Leucine-rich repeat protein soc-2 (soc-2), Caenorhabditis elegans

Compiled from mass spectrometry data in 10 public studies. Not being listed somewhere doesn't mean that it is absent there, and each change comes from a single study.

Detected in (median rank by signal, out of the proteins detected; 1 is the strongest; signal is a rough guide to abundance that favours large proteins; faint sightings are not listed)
L4 larva  #2400 of 6000 (1 study)
dauer larva  #1800 of 3100 (1 study)
larva  #1800 of 3300 (1 study)
whole animal  #2400 of 5200 (2 studies, 1700 to 3000)
young adult  #2400 of 5200 (2 studies, 2000 to 2800)
whole organism  #2400 of 4900 (2 studies, 2300 to 2600)
whole body  #3100 of 5300 (2 studies, 2700 to 3400)

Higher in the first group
added Sip1 vs no added chaperone — insoluble fraction of lysate from non-synchronized hsp-17 deletion Caenorhabditis elegans heated at 37 °C — 2.1x (n=4)

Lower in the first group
added Sip1 vs no added chaperone — soluble fraction of lysate from non-synchronized hsp-17 deletion Caenorhabditis elegans heated at 37 °C — 1.9x (n=4)
cisplatin (300 ug/ml, 6 h) vs untreated, in sek-1 mutants — 1-day-old adult Caenorhabditis elegans sek-1 mutant worms — 1.3x (n=4)

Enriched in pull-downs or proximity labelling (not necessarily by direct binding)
Sip1 pull-down vs pre-immune serum control, at 20 °C — antiserum co-immunoprecipitations from lysate of mixed-stage Caenorhabditis elegans worms — 2.7x (n=3)
Hsp16.2 pull-down vs pre-immune serum control, at 20 °C — antiserum co-immunoprecipitations from lysate of mixed-stage Caenorhabditis elegans worms — 7.6x (n=3)
Sip1 pull-down vs pre-immune serum control, at 37 °C — antiserum co-immunoprecipitations from lysate of mixed-stage Caenorhabditis elegans worms — 2.5x (n=3)
Hsp16.2 pull-down vs pre-immune serum control, at 37 °C — antiserum co-immunoprecipitations from lysate of mixed-stage Caenorhabditis elegans worms — 3.4x (n=3)